Protein ABHD14A (Abhd14a), Rattus norvegicus

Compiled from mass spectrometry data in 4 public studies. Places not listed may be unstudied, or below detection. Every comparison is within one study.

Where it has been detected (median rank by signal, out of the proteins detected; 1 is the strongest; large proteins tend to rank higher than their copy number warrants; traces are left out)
kidney tubules  no. 3000 of 5900 (1 study)
kidney  no. 4600 of 7600 (2 studies, 4500 to 4800)

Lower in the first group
7-day myotubes vs undifferentiated myoblasts [membrane-enriched fraction of rat L6 myoblast cell line differentiated into myotubes]: 1.4× (n=3)

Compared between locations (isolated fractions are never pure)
tubules vs glomeruli, after ex vivo perifusion [Rattus norvegicus]: 7.6× higher (n=3)